## Meiosis-specific nuclear structural protein 1 (MNS1), Bos taurus

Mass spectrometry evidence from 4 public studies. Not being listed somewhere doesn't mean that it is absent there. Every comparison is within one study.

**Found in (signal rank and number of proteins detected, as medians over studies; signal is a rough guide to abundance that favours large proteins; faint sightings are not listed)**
* sperm; no. 590 of 1700 (3 studies, 520 to 660)

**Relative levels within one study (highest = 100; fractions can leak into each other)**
* oviduct decellularized extracellular matrix 100

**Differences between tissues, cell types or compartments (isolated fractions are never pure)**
* endometrium vs oviduct, in Bos taurus decellularized extracellular matrix: quantified only in oviduct (n=10)